Title: KAR2 (Note:Similar to KAR2 Endoplasmic reticulum chaperone BiP (Yarrowia lipolytica (strain CLIB 122 / E 150))), Yarrowia lipolytica

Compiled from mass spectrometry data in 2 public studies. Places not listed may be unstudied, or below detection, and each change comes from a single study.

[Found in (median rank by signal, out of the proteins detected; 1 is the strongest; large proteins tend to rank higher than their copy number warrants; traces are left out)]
• cultured cells [rank 72 of 4300 (2 studies, 11 to 130)]

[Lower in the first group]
• Yarrowia lipolytica W29 cells in a time-course culture | 29 h vs 8 h | 1.4× (n=2)
• Yarrowia lipolytica W29 cells in a time-course culture | 50 h vs 8 h | 1.6× (n=3)